## Proteins retained in decellularized human frontal cortex tissue (1 to 225 of 901)

Frontal cortex from a post-mortem donor with progressive supranuclear palsy was decellularized with a chemical-enzymatic protocol. The aim was a scaffold of extracellular matrix on which stem cells or monocytes could be grown. The scaffold was ground, freeze-dried and digested before analysis.

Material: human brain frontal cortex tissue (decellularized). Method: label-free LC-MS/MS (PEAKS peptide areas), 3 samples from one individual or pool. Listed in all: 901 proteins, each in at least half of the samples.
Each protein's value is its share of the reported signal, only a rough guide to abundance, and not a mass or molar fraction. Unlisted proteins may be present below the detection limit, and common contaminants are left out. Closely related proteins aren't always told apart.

- TUBA1A, Tubulin alpha-1A chain: 3.8%
- TUBA4A, Tubulin alpha-4A chain: 3.7%
- TUBA8, Tubulin alpha-8 chain: 2.5%
- TUBB4A, Tubulin beta-4A chain: 2.2%
- TUBB6, Tubulin beta-6 chain: 2.2%
- TUBB2B, Tubulin beta-2B chain: 2.2%
- TUBB2A, Tubulin beta-2A chain: 2.2%
- TUBB, Tubulin beta chain: 2.1%
- TUBB4B, Tubulin beta-4B chain: 2.1%
- TUBB3, Tubulin beta-3 chain: 2%
- PLP1, Myelin proteolipid protein: 1.6%
- GFAP, Glial fibrillary acidic protein: 1.5%
- ACTA2, Actin, aortic smooth muscle: 1.5%
- ACTC1, Actin, alpha cardiac muscle 1: 1.5%
- ACTB, Actin, cytoplasmic 1: 1.4%
- ACTG1, Actin, cytoplasmic 2: 1.4%
- NEFL, Neurofilament light polypeptide: 1.4%
- CNP, 2',3'-cyclic-nucleotide 3'-phosphodiesterase: 1.3%
- NEFM, Neurofilament medium polypeptide: 1.1%
- COL1A1, Collagen alpha-1(I) chain: 1.1%
- NSF, Vesicle-fusing ATPase: 0.98%
- INA, Alpha-internexin: 0.96%
- SPTBN1, Spectrin beta chain, non-erythrocytic 1: 0.9%
- MBP, Myelin basic protein: 0.88%
- DYNC1H1, Cytoplasmic dynein 1 heavy chain 1: 0.87%
- PLEC, Plectin: 0.79%
- SPTAN1, Spectrin alpha chain, non-erythrocytic 1: 0.73%
- CAMK2A, Calcium/calmodulin-dependent protein kinase type II subunit alpha: 0.72%
- ATP1A1, Sodium/potassium-transporting ATPase subunit alpha-1: 0.67%
- CKB, Creatine kinase B-type: 0.63%
- UCHL1, Ubiquitin carboxyl-terminal hydrolase isozyme L1: 0.59%
- STX1B, Syntaxin-1B: 0.59%
- STXBP1, Syntaxin-binding protein 1: 0.58%
- HSP90AB1, Heat shock protein HSP 90-beta: 0.58%
- ATP5F1A, ATP synthase F(1) complex subunit alpha, mitochondrial: 0.54%
- COL1A2, Collagen alpha-2(I) chain: 0.53%
- HSP90AA1, Heat shock protein HSP 90-alpha: 0.53%
- ATP1A3, Sodium/potassium-transporting ATPase subunit alpha-3: 0.52%
- POTEF, POTE ankyrin domain family member F: 0.49%
- POTEE, POTE ankyrin domain family member E: 0.49%
- DNM1, Dynamin-1: 0.48%
- ATP1A2, Sodium/potassium-transporting ATPase subunit alpha-2: 0.44%
- VDAC1, Non-selective voltage-gated ion channel VDAC1: 0.42%
- GNAO1, Guanine nucleotide-binding protein G(o) subunit alpha: 0.42%
- CAMK2G, Calcium/calmodulin-dependent protein kinase type II subunit gamma: 0.41%
- CAMK2B, Calcium/calmodulin-dependent protein kinase type II subunit beta: 0.4%
- HK1, Hexokinase-1: 0.4%
- CAMK2D, Calcium/calmodulin-dependent protein kinase type II subunit delta: 0.39%
- VSNL1, Visinin-like protein 1: 0.38%
- VIM, Vimentin: 0.37%
- STX1A, Syntaxin-1A: 0.35%
- GLUD1, Glutamate dehydrogenase 1, mitochondrial: 0.35%
- H4C1, Histone H4: 0.34%
- ATP1B1, Sodium/potassium-transporting ATPase subunit beta-1: 0.34%
- CRYAB, Alpha-crystallin B chain: 0.33%
- H2BC14, Histone H2B type 1-M: 0.33%
- H2BC13, Histone H2B type 1-L: 0.33%
- H2BC5, Histone H2B type 1-D: 0.33%
- CNTN1, Contactin-1: 0.32%
- SYN1, Synapsin-1: 0.31%
- DPYSL2, Dihydropyrimidinase-related protein 2: 0.3%
- MYO5A, Unconventional myosin-Va: 0.3%
- DNM3, Dynamin-3: 0.3%
- NPTN, Neuroplastin: 0.29%
- GPI, Glucose-6-phosphate isomerase: 0.29%
- TPPP, Tubulin polymerization-promoting protein: 0.28%
- DST, Dystonin: 0.28%
- ATP6V1A, V-type proton ATPase catalytic subunit A: 0.28%
- CLTC, Clathrin heavy chain 1: 0.28%
- PPP2R1A, Serine/threonine-protein phosphatase 2A 65 kDa regulatory subunit A alpha isoform: 0.27%
- HSPA12A, Heat shock 70 kDa protein 12A: 0.26%
- NCAM1, Neural cell adhesion molecule 1: 0.26%
- HSP90AA2P, Heat shock protein HSP 90-alpha A2: 0.26%
- HNRNPA2B1, Heterogeneous nuclear ribonucleoproteins A2/B1: 0.25%
- H3C15, Histone H3.2: 0.25%
- MAP2, Microtubule-associated protein 2: 0.25%
- IDH2, Isocitrate dehydrogenase [NADP], mitochondrial: 0.25%
- YWHAG, 14-3-3 protein gamma: 0.25%
- PFKP, ATP-dependent 6-phosphofructokinase, platelet type: 0.24%
- EIF4A2, Eukaryotic initiation factor 4A-II: 0.24%
- MAP1A, Microtubule-associated protein 1A: 0.23%
- SNAP25, Synaptosomal-associated protein 25: 0.23%
- SYN2, Synapsin-2: 0.23%
- EIF4A1, Eukaryotic initiation factor 4A-I: 0.23%
- ANK2, Ankyrin-2: 0.22%
- PGAM1, Phosphoglycerate mutase 1: 0.22%
- MAP1B, Microtubule-associated protein 1B: 0.22%
- YWHAB, 14-3-3 protein beta/alpha: 0.22%
- PGAM2, Phosphoglycerate mutase 2: 0.22%
- YWHAE, 14-3-3 protein epsilon: 0.22%
- RAB1B, Ras-related protein Rab-1B: 0.21%
- YWHAZ, 14-3-3 protein zeta/delta: 0.21%
- ATP5F1B, ATP synthase F(1) complex subunit beta, mitochondrial: 0.21%
- SYP, Synaptophysin: 0.19%
- BASP1, Brain acid soluble protein 1: 0.19%
- EEF1A1, Elongation factor 1-alpha 1: 0.19%
- RAB3A, Ras-related protein Rab-3A: 0.19%
- CANX, Calnexin: 0.19%
- COL3A1, Collagen alpha-1(III) chain: 0.19%
- ADD1, Alpha-adducin: 0.19%
- YWHAH, 14-3-3 protein eta: 0.18%
- KRT8, Keratin, type II cytoskeletal 8: 0.18%
- HNRNPM, Heterogeneous nuclear ribonucleoprotein M: 0.18%
- OGDH, 2-oxoglutarate dehydrogenase complex component E1: 0.18%
- HBB, Hemoglobin subunit beta: 0.18%
- RAB1A, Ras-related protein Rab-1A: 0.18%
- AARS1, Alanine--tRNA ligase, cytoplasmic: 0.17%
- COL2A1, Collagen alpha-1(II) chain: 0.17%
- KRT7, Keratin, type II cytoskeletal 7: 0.17%
- DNM2, Dynamin-2: 0.17%
- MOG, Myelin-oligodendrocyte glycoprotein: 0.17%
- PKM, Pyruvate kinase PKM: 0.17%
- ATP6V0D1, V-type proton ATPase subunit d 1: 0.17%
- ARHGAP35, Rho GTPase-activating protein 35: 0.16%
- EHD3, EH domain-containing protein 3: 0.16%
- ATP6V1B2, V-type proton ATPase subunit B, brain isoform: 0.16%
- H2AC18, Histone H2A type 2-A: 0.16%
- NCAM2, Neural cell adhesion molecule 2: 0.16%
- MACF1, Microtubule-actin cross-linking factor 1, isoforms 1/2/3/4/5: 0.16%
- CTNND2, Catenin delta-2: 0.16%
- ANXA6, Annexin A6: 0.16%
- EEF1A2, Elongation factor 1-alpha 2: 0.16%
- OGDHL, 2-oxoglutarate dehydrogenase-like, mitochondrial: 0.16%
- PRKCA, Protein kinase C alpha type: 0.15%
- SLC25A4, ADP/ATP translocase 1: 0.15%
- SEPTIN9, Septin-9: 0.15%
- EPB41L3, Band 4.1-like protein 3: 0.15%
- SLC25A5, ADP/ATP translocase 2: 0.15%
- SLC25A6, ADP/ATP translocase 3: 0.15%
- RAB8A, Ras-related protein Rab-8A: 0.15%
- TUFM, Elongation factor Tu, mitochondrial: 0.15%
- HBA1, Hemoglobin subunit alpha: 0.14%
- SPTBN2, Spectrin beta chain, non-erythrocytic 2: 0.14%
- CCT5, T-complex protein 1 subunit epsilon: 0.14%
- RAB6B, Ras-related protein Rab-6B: 0.14%
- AP2M1, AP-2 complex subunit mu: 0.14%
- RAB35, Ras-related protein Rab-35: 0.14%
- LMNB2, Lamin-B2: 0.14%
- NEFH, Neurofilament heavy polypeptide: 0.14%
- RAB6A, Ras-related protein Rab-6A: 0.14%
- ATP2B1, Plasma membrane calcium-transporting ATPase 1: 0.14%
- PRKCB, Protein kinase C beta type: 0.14%
- RAB3C, Ras-related protein Rab-3C: 0.14%
- RAB10, Ras-related protein Rab-10: 0.14%
- RAB14, Ras-related protein Rab-14: 0.14%
- RAB39B, Ras-related protein Rab-39B: 0.13%
- MYH10, Myosin-10: 0.13%
- PPIA, Peptidyl-prolyl cis-trans isomerase A: 0.13%
- ATL1, Atlastin-1: 0.13%
- EPB41L1, Band 4.1-like protein 1: 0.13%
- CLDN11, Claudin-11: 0.13%
- GAPDH, Glyceraldehyde-3-phosphate dehydrogenase: 0.13%
- CRMP1, Dihydropyrimidinase-related protein 1: 0.13%
- CNTNAP1, Contactin-associated protein 1: 0.13%
- ATP12A, Potassium-transporting ATPase alpha chain 2: 0.13%
- ATP1A4, Sodium/potassium-transporting ATPase subunit alpha-4: 0.13%
- HSP90AA4P, Putative heat shock protein HSP 90-alpha A4: 0.13%
- ALDOA, Fructose-bisphosphate aldolase A: 0.12%
- MYH9, Myosin-9: 0.12%
- VCAN, Versican core protein: 0.12%
- YWHAQ, 14-3-3 protein theta: 0.12%
- DNM1L, Dynamin-1-like protein: 0.12%
- ATP6V1E1, V-type proton ATPase subunit E 1: 0.12%
- CKMT1A, Creatine kinase U-type, mitochondrial: 0.12%
- PRKCG, Protein kinase C gamma type: 0.12%
- SLC1A2, Excitatory amino acid transporter 2: 0.11%
- GLS, Glutaminase kidney isoform, mitochondrial: 0.11%
- ATP2B4, Plasma membrane calcium-transporting ATPase 4: 0.11%
- SLC1A3, Excitatory amino acid transporter 1: 0.11%
- ATP2A2, Sarcoplasmic/endoplasmic reticulum calcium ATPase 2: 0.11%
- PYGB, Glycogen phosphorylase, brain form: 0.11%
- HSPD1, 60 kDa heat shock protein, mitochondrial: 0.11%
- SLC25A3, Solute carrier family 25 member 3: 0.11%
- ATP2B2, Plasma membrane calcium-transporting ATPase 2: 0.11%
- SUGT1, Protein SGT1 homolog: 0.1%
- LANCL1, Glutathione S-transferase LANCL1: 0.1%
- NDUFV1, NADH dehydrogenase [ubiquinone] flavoprotein 1, mitochondrial: 0.1%
- PHGDH, D-3-phosphoglycerate dehydrogenase: 0.1%
- PRKDC, DNA-dependent protein kinase catalytic subunit: 0.1%
- PPP2R1B, Serine/threonine-protein phosphatase 2A 65 kDa regulatory subunit A beta isoform: 0.1%
- HPCAL4, Hippocalcin-like protein 4: 0.1%
- AP2A1, AP-2 complex subunit alpha-1: 0.1%
- HPCA, Neuron-specific calcium-binding protein hippocalcin: 0.099%
- CALM2, Calmodulin-2: 0.098%
- NCALD, Neurocalcin-delta: 0.098%
- CS, Citrate synthase, mitochondrial: 0.098%
- SEPTIN7, Septin-7: 0.096%
- ATP6V1C1, V-type proton ATPase subunit C 1: 0.095%
- SUCLA2, Succinate--CoA ligase [ADP-forming] subunit beta, mitochondrial: 0.095%
- EHD1, EH domain-containing protein 1: 0.094%
- NDUFS1, NADH-ubiquinone oxidoreductase 75 kDa subunit, mitochondrial: 0.094%
- HPCAL1, Hippocalcin-like protein 1: 0.093%
- TNR, Tenascin-R: 0.093%
- ATP6V0A1, V-type proton ATPase 116 kDa subunit a 1: 0.093%
- SEPTIN5, Septin-5: 0.092%
- GNAS, Guanine nucleotide-binding protein G(s) subunit alpha isoforms XLas: 0.092%
- SIRPA, Tyrosine-protein phosphatase non-receptor type substrate 1: 0.092%
- H2AZ1, Histone H2A.Z: 0.092%
- COL4A2, Collagen alpha-2(IV) chain: 0.092%
- ACO2, Aconitate hydratase, mitochondrial: 0.091%
- TKT, Transketolase: 0.09%
- BIN1, Myc box-dependent-interacting protein 1: 0.09%
- H2AZ2, Histone H2A.V: 0.089%
- USP5, Ubiquitin carboxyl-terminal hydrolase 5: 0.089%
- ABAT, 4-aminobutyrate aminotransferase, mitochondrial: 0.088%
- SLC17A7, Vesicular glutamate transporter 1: 0.088%
- IDH3A, Isocitrate dehydrogenase [NAD] subunit alpha, mitochondrial: 0.087%
- SEPTIN8, Septin-8: 0.087%
- MDH2, Malate dehydrogenase, mitochondrial: 0.087%
- H2AC1, Histone H2A type 1-A: 0.086%
- H2AX, Histone H2AX: 0.086%
- AP2B1, AP-2 complex subunit beta: 0.085%
- NDUFA9, NADH dehydrogenase [ubiquinone] 1 alpha subcomplex subunit 9, mitochondrial: 0.085%
- COX5B, Cytochrome c oxidase subunit 5B, mitochondrial: 0.085%
- FASN, Fatty acid synthase: 0.084%
- ICAM5, Intercellular adhesion molecule 5: 0.084%
- ATP2B3, Plasma membrane calcium-transporting ATPase 3: 0.083%
- VDAC3, Non-selective voltage-gated ion channel VDAC3: 0.083%
- AHNAK, Neuroblast differentiation-associated protein AHNAK: 0.083%
- SLC25A12, Electrogenic aspartate/glutamate antiporter SLC25A12, mitochondrial: 0.082%
- SYN3, Synapsin-3: 0.081%
- UQCRC1, Cytochrome b-c1 complex subunit 1, mitochondrial: 0.081%
- MT-CO2, Cytochrome c oxidase subunit 2: 0.081%
- EEF2, Elongation factor 2: 0.081%
- IMMT, MICOS complex subunit MIC60: 0.081%

Tubulins, actins and neurofilaments still dominate, so decellularization left much cytoskeletal and intracellular protein behind; the list is not a pure matrisome. Synaptic proteins such as syntaxin-1B, STXBP1, dynamin-1 and several CaMKII subunits point to grey-matter origin. Fibrillar collagen I chains (COL1A1, COL1A2) are the most prominent matrix proteins, likely from vessels and meninges. The replicates are technical repeats from a single donor with a neurodegenerative disease.